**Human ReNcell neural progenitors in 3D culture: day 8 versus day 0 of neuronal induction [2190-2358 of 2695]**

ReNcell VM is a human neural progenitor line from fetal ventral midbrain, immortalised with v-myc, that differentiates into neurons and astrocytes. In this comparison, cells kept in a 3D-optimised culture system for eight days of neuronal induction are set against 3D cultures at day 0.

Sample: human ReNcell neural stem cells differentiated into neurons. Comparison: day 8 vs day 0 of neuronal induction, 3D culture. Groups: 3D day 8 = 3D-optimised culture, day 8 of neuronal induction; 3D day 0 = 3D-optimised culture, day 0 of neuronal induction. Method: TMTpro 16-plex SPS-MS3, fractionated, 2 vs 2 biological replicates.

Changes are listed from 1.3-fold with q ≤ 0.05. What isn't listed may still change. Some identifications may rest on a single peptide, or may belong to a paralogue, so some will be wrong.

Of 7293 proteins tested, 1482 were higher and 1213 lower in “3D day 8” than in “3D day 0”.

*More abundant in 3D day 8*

| gene name | accession | protein name | fold | consistent replicates |
| --- | --- | --- | --- | --- |
| FBXL2 | Q9UKC9 | F-box/LRR-repeat protein 2 | 1.5× | 2/2 |
| EPB41L5 | Q9HCM4 | Band 4.1-like protein 5 | 1.5× | 2/2 |
| RDH13 | Q8NBN7 | Retinol dehydrogenase 13 | 1.5× | 2/2 |
| GLUD2 | P49448 | Glutamate dehydrogenase 2, mitochondrial | 1.5× | 2/2 |
| FITM2 | Q8N6M3 | Acyl-coenzyme A diphosphatase FITM2 | 1.5× | 2/2 |
| PHB1 | P35232 | Prohibitin 1 | 1.5× | 2/2 |
| TRO | Q12816 | Trophinin | 1.5× | 2/2 |
| RALA | P11233 | Ras-related protein Ral-A | 1.5× | 2/2 |
| LRRC1 | Q9BTT6 | Leucine-rich repeat-containing protein 1 | 1.5× | 2/2 |
| NIT1 | Q86X76 | Deaminated glutathione amidase | 1.5× | 2/2 |
| MYEF2 | Q9P2K5 | Myelin expression factor 2 | 1.5× | 2/2 |
| INPP5K | Q9BT40 | Inositol polyphosphate 5-phosphatase K | 1.5× | 2/2 |
| UQCRQ | O14949 | Cytochrome b-c1 complex subunit 8 | 1.5× | 2/2 |
| RAB2A | P61019 | Ras-related protein Rab-2A | 1.5× | 2/2 |
| SCAP | Q12770 | Sterol regulatory element-binding protein cleavage-activating protein | 1.5× | 2/2 |
| DENND5B | Q6ZUT9 | DENN domain-containing protein 5B | 1.5× | 2/2 |
| OSBPL6 | Q9BZF3 | Oxysterol-binding protein-related protein 6 | 1.5× | 2/2 |
| MYO5C | Q9NQX4 | Unconventional myosin-Vc | 1.5× | 2/2 |
| B3GLCT | Q6Y288 | Beta-1,3-glucosyltransferase | 1.5× | 2/2 |
| RAC1 | P63000 | Ras-related C3 botulinum toxin substrate 1 | 1.5× | 2/2 |
| SLC25A22 | Q9H936 | Mitochondrial glutamate carrier 1 | 1.5× | 2/2 |
| TUBA1A | Q71U36 | Tubulin alpha-1A chain | 1.5× | 2/2 |
| TRIM3 | O75382 | Tripartite motif-containing protein 3 | 1.5× | 2/2 |
| TBCEL | Q5QJ74 | Tubulin-specific chaperone cofactor E-like protein | 1.5× | 2/2 |
| KIF5C | O60282 | Kinesin heavy chain isoform 5C | 1.5× | 2/2 |
| ATP5F1A | P25705 | ATP synthase F(1) complex subunit alpha, mitochondrial | 1.5× | 2/2 |
| RALB | P11234 | Ras-related protein Ral-B | 1.5× | 2/2 |
| TECPR1 | Q7Z6L1 | Tectonin beta-propeller repeat-containing protein 1 | 1.5× | 2/2 |
| COQ3 | Q9NZJ6 | Ubiquinone biosynthesis O-methyltransferase, mitochondrial | 1.5× | 2/2 |
| HADH | Q16836 | Hydroxyacyl-coenzyme A dehydrogenase, mitochondrial | 1.5× | 2/2 |
| TMTC2 | Q8N394 | Protein O-mannosyl-transferase TMTC2 | 1.5× | 2/2 |
| ZNF627 | Q7L945 | Zinc finger protein 627 | 1.5× | 2/2 |
| GLDC | P23378 | Glycine dehydrogenase (decarboxylating), mitochondrial | 1.5× | 2/2 |
| CLIP3 | Q96DZ5 | CAP-Gly domain-containing linker protein 3 | 1.5× | 2/2 |
| RPS6KC1 | Q96S38 | Ribosomal protein S6 kinase delta-1 | 1.5× | 2/2 |
| VPS11 | Q9H270 | Vacuolar protein sorting-associated protein 11 homolog | 1.5× | 2/2 |
| VPS28 | Q9UK41 | Vacuolar protein sorting-associated protein 28 homolog | 1.5× | 2/2 |
| ATP5ME | P56385 | ATP synthase F(0) complex subunit e, mitochondrial | 1.5× | 2/2 |
| VPS35L | Q7Z3J2 | VPS35 endosomal protein-sorting factor-like | 1.5× | 2/2 |
| VPS37B | Q9H9H4 | Vacuolar protein sorting-associated protein 37B | 1.5× | 2/2 |
| STK38 | Q15208 | Serine/threonine-protein kinase 38 | 1.5× | 2/2 |
| PLD2 | O14939 | Phospholipase D2 | 1.5× | 2/2 |
| EPB41L4B | Q9H329 | Band 4.1-like protein 4B | 1.5× | 2/2 |
| PGRMC2 | O15173 | Membrane-associated progesterone receptor component 2 | 1.5× | 2/2 |
| AGO1 | Q9UL18 | Protein argonaute-1 | 1.5× | 2/2 |
| RTL8C | A6ZKI3 | Retrotransposon Gag-like protein 8C | 1.5× | 2/2 |
| ATP5F1C | P36542 | ATP synthase F(1) complex subunit gamma, mitochondrial | 1.5× | 2/2 |
| LRP1B | Q9NZR2 | Low-density lipoprotein receptor-related protein 1B | 1.5× | 2/2 |
| EPB41L2 | O43491 | Band 4.1-like protein 2 | 1.5× | 2/2 |
| ZNF512 | Q96ME7 | Zinc finger protein 512 | 1.5× | 2/2 |
| CHUK | O15111 | Inhibitor of nuclear factor kappa-B kinase subunit alpha | 1.5× | 2/2 |
| SEC11C | Q9BY50 | Signal peptidase complex catalytic subunit SEC11C | 1.5× | 2/2 |
| STX4 | Q12846 | Syntaxin-4 | 1.5× | 2/2 |
| MACIR | Q96GV9 | Macrophage immunometabolism regulator | 1.5× | 2/2 |
| SYNC | Q9H7C4 | Syncoilin | 1.5× | 2/2 |
| FAM118B | Q9BPY3 | Protein FAM118B | 1.5× | 2/2 |
| ANKRD50 | Q9ULJ7 | Ankyrin repeat domain-containing protein 50 | 1.5× | 2/2 |
| VPS26C | O14972 | Vacuolar protein sorting-associated protein 26C | 1.5× | 2/2 |
| EPS8 | Q12929 | Epidermal growth factor receptor kinase substrate 8 | 1.5× | 2/2 |
| MPZL1 | O95297 | Myelin protein zero-like protein 1 | 1.5× | 2/2 |
| GATD3 | P0DPI2 | Glutamine amidotransferase-like class 1 domain-containing protein 3, mitochondrial | 1.5× | 2/2 |
| NRCAM | Q92823 | Neuronal cell adhesion molecule | 1.5× | 2/2 |
| SMCR8 | Q8TEV9 | Guanine nucleotide exchange protein SMCR8 | 1.5× | 2/2 |
| RAB33B | Q9H082 | Ras-related protein Rab-33B | 1.5× | 2/2 |
| DNAJC11 | Q9NVH1 | DnaJ homolog subfamily C member 11 | 1.5× | 2/2 |
| FGFR1 | P11362 | Fibroblast growth factor receptor 1 | 1.5× | 2/2 |
| NOTCH2 | Q04721 | Neurogenic locus notch homolog protein 2 | 1.5× | 2/2 |
| RAB6A | P20340 | Ras-related protein Rab-6A | 1.5× | 2/2 |
| CASK | O14936 | Peripheral plasma membrane protein CASK | 1.5× | 2/2 |
| RFX2 | P48378 | DNA-binding protein RFX2 | 1.5× | 2/2 |
| PIGS | Q96S52 | GPI-anchor transamidase component PIGS | 1.5× | 2/2 |
| CCDC93 | Q567U6 | Coiled-coil domain-containing protein 93 | 1.5× | 2/2 |
| TTC28 | Q96AY4 | Tetratricopeptide repeat protein 28 | 1.5× | 2/2 |
| CYFIP1 | Q7L576 | Cytoplasmic FMR1-interacting protein 1 | 1.5× | 2/2 |
| HEXA | P06865 | Beta-hexosaminidase subunit alpha | 1.5× | 2/2 |
| SEPTIN11 | Q9NVA2 | Septin-11 | 1.5× | 2/2 |
| WASHC5 | Q12768 | WASH complex subunit 5 | 1.5× | 2/2 |
| SERGEF | Q9UGK8 | Secretion-regulating guanine nucleotide exchange factor | 1.5× | 2/2 |
| PCCB | P05166 | Propionyl-CoA carboxylase beta chain, mitochondrial | 1.5× | 2/2 |
| PRKAG1 | P54619 | 5'-AMP-activated protein kinase subunit gamma-1 | 1.5× | 2/2 |
| TIMM22 | Q9Y584 | Mitochondrial import inner membrane translocase subunit Tim22 | 1.5× | 2/2 |
| VPS50 | Q96JG6 | Syndetin | 1.5× | 2/2 |
| EDNRB | P24530 | Endothelin receptor type B | 1.5× | 2/2 |
| RAB24 | Q969Q5 | Ras-related protein Rab-24 | 1.5× | 2/2 |

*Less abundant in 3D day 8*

| gene | protein id | protein name | fold | consistent replicates |
| --- | --- | --- | --- | --- |
| NFX1 | Q12986 | Transcriptional repressor NF-X1 | 1.4× | 2/2 |
| EIF6 | P56537 | Eukaryotic translation initiation factor 6 | 1.4× | 2/2 |
| SUZ12 | Q15022 | Polycomb protein SUZ12 | 1.4× | 2/2 |
| CEP170 | Q5SW79 | Centrosomal protein of 170 kDa | 1.4× | 2/2 |
| EIF3A | Q14152 | Eukaryotic translation initiation factor 3 subunit A | 1.4× | 2/2 |
| TXNDC5 | Q8NBS9 | Thioredoxin domain-containing protein 5 | 1.4× | 2/2 |
| Q6ZSR9 | Q6ZSR9 | Uncharacterized protein FLJ45252 | 1.4× | 2/2 |
| CSE1L | P55060 | Exportin-2 | 1.4× | 2/2 |
| RBM12 | Q9NTZ6 | RNA-binding protein 12 | 1.4× | 2/2 |
| CAPZA1 | P52907 | F-actin-capping protein subunit alpha-1 | 1.4× | 2/2 |
| TXNDC8 | Q6A555 | Thioredoxin domain-containing protein 8 | 1.4× | 2/2 |
| MTRR | Q9UBK8 | Methionine synthase reductase | 1.3× | 2/2 |
| RNGTT | O60942 | mRNA-capping enzyme | 1.3× | 2/2 |
| ZPR1 | O75312 | Zinc finger protein ZPR1 | 1.3× | 2/2 |
| ISYNA1 | Q9NPH2 | Inositol-3-phosphate synthase 1 | 1.3× | 2/2 |
| TACO1 | Q9BSH4 | Translational activator of cytochrome c oxidase 1 | 1.3× | 2/2 |
| WDR36 | Q8NI36 | WD repeat-containing protein 36 | 1.3× | 2/2 |
| ANKRD17 | O75179 | Ankyrin repeat domain-containing protein 17 | 1.3× | 2/2 |
| LRRC59 | Q96AG4 | Leucine-rich repeat-containing protein 59 | 1.3× | 2/2 |
| GNE | Q9Y223 | Bifunctional UDP-N-acetylglucosamine 2-epimerase/N-acetylmannosamine kinase | 1.3× | 2/2 |
| ACP6 | Q9NPH0 | Lysophosphatidic acid phosphatase type 6 | 1.3× | 2/2 |
| SGF29 | Q96ES7 | SAGA-associated factor 29 | 1.3× | 2/2 |
| RSBN1L | Q6PCB5 | Lysine-specific demethylase RSBN1L | 1.3× | 2/2 |
| PHF5A | Q7RTV0 | PHD finger-like domain-containing protein 5A | 1.3× | 2/2 |
| DEK | P35659 | Protein DEK | 1.3× | 2/2 |
| TLN1 | Q9Y490 | Talin-1 | 1.3× | 2/2 |
| DIABLO | Q9NR28 | Diablo IAP-binding mitochondrial protein | 1.3× | 2/2 |
| DHX33 | Q9H6R0 | ATP-dependent RNA helicase DHX33 | 1.3× | 2/2 |
| THOC1 | Q96FV9 | THO complex subunit 1 | 1.3× | 2/2 |
| ZGPAT | Q8N5A5 | Zinc finger CCCH-type with G patch domain-containing protein | 1.3× | 2/2 |
| NOL6 | Q9H6R4 | Nucleolar protein 6 | 1.3× | 2/2 |
| PRPF18 | Q99633 | Pre-mRNA-splicing factor 18 | 1.3× | 2/2 |
| IGBP1 | P78318 | Immunoglobulin-binding protein 1 | 1.3× | 2/2 |
| MORC2 | Q9Y6X9 | ATPase MORC2 | 1.3× | 2/2 |
| EMG1 | Q92979 | Ribosomal RNA small subunit methyltransferase NEP1 | 1.3× | 2/2 |
| TSR3 | Q9UJK0 | 18S rRNA aminocarboxypropyltransferase | 1.3× | 2/2 |
| EIF3H | O15372 | Eukaryotic translation initiation factor 3 subunit H | 1.3× | 2/2 |
| MRPL12 | P52815 | Large ribosomal subunit protein bL12m | 1.3× | 2/2 |
| COQ8B | Q96D53 | Atypical kinase COQ8B, mitochondrial | 1.3× | 2/2 |
| UBE2V2 | Q15819 | Ubiquitin-conjugating enzyme E2 variant 2 | 1.3× | 2/2 |
| WDR75 | Q8IWA0 | WD repeat-containing protein 75 | 1.3× | 2/2 |
| AFTPH | Q6ULP2 | Aftiphilin | 1.3× | 2/2 |
| RABL6 | Q3YEC7 | Rab-like protein 6 | 1.3× | 2/2 |
| CSTF2T | Q9H0L4 | Cleavage stimulation factor subunit 2 tau variant | 1.3× | 2/2 |
| CCDC106 | Q9BWC9 | Coiled-coil domain-containing protein 106 | 1.3× | 2/2 |
| UTP20 | O75691 | Small subunit processome component 20 homolog | 1.3× | 2/2 |
| TCEA2 | Q15560 | Transcription elongation factor A protein 2 | 1.3× | 2/2 |
| NBR1 | Q14596 | Next to BRCA1 gene 1 protein | 1.3× | 2/2 |
| CPSF6 | Q16630 | Cleavage and polyadenylation specificity factor subunit 6 | 1.3× | 2/2 |
| QTRT2 | Q9H974 | Queuine tRNA-ribosyltransferase accessory subunit 2 | 1.3× | 2/2 |
| WIZ | O95785 | Protein Wiz | 1.3× | 2/2 |
| YWHAH | Q04917 | 14-3-3 protein eta | 1.3× | 2/2 |
| CAP1 | Q01518 | Adenylyl cyclase-associated protein 1 | 1.3× | 2/2 |
| SF3B1 | O75533 | Splicing factor 3B subunit 1 | 1.3× | 2/2 |
| DDX56 | Q9NY93 | Probable ATP-dependent RNA helicase DDX56 | 1.3× | 2/2 |
| PSMA4 | P25789 | Proteasome subunit alpha type-4 | 1.3× | 2/2 |
| PWP2 | Q15269 | Periodic tryptophan protein 2 homolog | 1.3× | 2/2 |
| GCC2 | Q8IWJ2 | GRIP and coiled-coil domain-containing protein 2 | 1.3× | 2/2 |
| EIF3K | Q9UBQ5 | Eukaryotic translation initiation factor 3 subunit K | 1.3× | 2/2 |
| RNF214 | Q8ND24 | RING finger protein 214 | 1.3× | 2/2 |
| ARID1A | O14497 | AT-rich interactive domain-containing protein 1A | 1.3× | 2/2 |
| EED | O75530 | Polycomb protein EED | 1.3× | 2/2 |
| ADNP | Q9H2P0 | Activity-dependent neuroprotector homeobox protein | 1.3× | 2/2 |
| KIN | O60870 | DNA/RNA-binding protein KIN17 | 1.3× | 2/2 |
| GTF2H2 | Q13888 | General transcription factor IIH subunit 2 | 1.3× | 2/2 |
| MRPS9 | P82933 | Small ribosomal subunit protein uS9m | 1.3× | 2/2 |
| PSMB4 | P28070 | Proteasome subunit beta type-4 | 1.3× | 2/2 |
| CZIB | Q9NWV4 | CXXC motif containing zinc binding protein | 1.3× | 2/2 |
| PPA1 | Q15181 | Inorganic pyrophosphatase | 1.3× | 2/2 |
| OSGEP | Q9NPF4 | tRNA N6-adenosine threonylcarbamoyltransferase | 1.3× | 2/2 |
| SEC23B | Q15437 | Protein transport protein Sec23B | 1.3× | 2/2 |
| FKBP5 | Q13451 | Peptidyl-prolyl cis-trans isomerase FKBP5 | 1.3× | 2/2 |
| IL1RAP | Q9NPH3 | Interleukin-1 receptor accessory protein | 1.3× | 2/2 |
| NEK6 | Q9HC98 | Serine/threonine-protein kinase Nek6 | 1.3× | 2/2 |
| USP10 | Q14694 | Ubiquitin carboxyl-terminal hydrolase 10 | 1.3× | 2/2 |
| SWAP70 | Q9UH65 | Switch-associated protein 70 | 1.3× | 2/2 |
| ANXA2 | P07355 | Annexin A2 | 1.3× | 2/2 |
| MTSS2 | Q765P7 | Protein MTSS 2 | 1.3× | 2/2 |
| CXorf38 | Q8TB03 | Uncharacterized protein CXorf38 | 1.3× | 2/2 |
| NCOR1 | O75376 | Nuclear receptor corepressor 1 | 1.3× | 2/2 |
| LRIF1 | Q5T3J3 | Ligand-dependent nuclear receptor-interacting factor 1 | 1.3× | 2/2 |
| FXR1 | P51114 | RNA-binding protein FXR1 | 1.3× | 2/2 |
| MRI1 | Q9BV20 | Methylthioribose-1-phosphate isomerase | 1.3× | 2/2 |
| ABCF2 | Q9UG63 | ATP-binding cassette sub-family F member 2 | 1.3× | 2/2 |
| PPP5C | P53041 | Serine/threonine-protein phosphatase 5 | 1.3× | 2/2 |